# Homo sapiens Transcription initiation factor TFIID subunit 4B (TAF4B) [Q92750]

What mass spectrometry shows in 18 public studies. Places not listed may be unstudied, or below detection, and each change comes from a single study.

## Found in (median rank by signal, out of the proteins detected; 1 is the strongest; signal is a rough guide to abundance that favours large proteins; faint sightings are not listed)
- iPSC-derived cardiomyocytes | no. 4400 of 11000 (1 study)
- JJN-3 cells | no. 4600 of 8400 (1 study)
- blastocyst | no. 3900 of 5800 (1 study)
- CD4+ T cells | no. 5100 of 7700 (1 study)
- lymphoma cell lines | no. 5700 of 9100 (1 study)
- NCI-H929 cells | no. 5700 of 8500 (1 study)

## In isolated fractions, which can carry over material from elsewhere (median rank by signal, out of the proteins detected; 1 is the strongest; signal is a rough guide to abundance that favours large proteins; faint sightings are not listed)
- iPSC-derived motor neurons, synaptosomes | no. 680 of 3300 (1 study)

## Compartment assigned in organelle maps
- nucleus | NCI-H1568 cells, NCI-H2009 cells, HEK293 cells
- nucleosol | HCC827 cells

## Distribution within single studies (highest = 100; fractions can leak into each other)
- HCC1569 cells 100, HCC1187 cells 44, BT-549 cells 40, HCC1937 cells 32, down to SK-BR-3 cells 20
- NALM-6 cells 100, NALL-1 cells 96, KARPAS-45 cells 93, SEM cells 85, down to COG-LL-355h cells 18

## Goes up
- human PaTu-8902 pancreatic cancer cells; 5 uM brequinar (7 days) vs DMSO: 1.3× (n=3)
- human ReNcell neural stem cells differentiated into neurons; day 18 vs day 0 of neuronal induction, 2D culture: 1.5× (n=2)
- human ReNcell neural stem cells differentiated into neurons; day 18 vs day 0 of neuronal induction, 3D culture: 3× (n=2)

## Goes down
- human HEK293T cells; miR-34a vs negative control siRNA: 1.3× (n=5)

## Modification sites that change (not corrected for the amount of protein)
- K179 acetylation (Q92750): human HAP1 cells; HDAC3 knockout with catalytically inactive HDAC3 vs wild type: 1.5× higher (n=3)
- S595 phosphorylation (Q92750): human cardiac myocytes (HCM) in culture; 10% serum (10 min) vs untreated: 8.6× higher (n=4)
- S595 phosphorylation (Q92750): human pluripotent stem cells differentiating into cerebral organoids; 4 days vs 0 min of differentiation: 2× lower (n=4)
- S595 phosphorylation (Q92750): human pluripotent stem cells differentiating into cerebral organoids; 8 days vs 0 min of differentiation: 2.1× lower (n=4)
- S64 phosphorylation (Q92750): human BL-2 Burkitt lymphoma cells; 30 min anti-IgM stimulation vs unstimulated, both with DMSO solvent: 3.7× higher (n=2)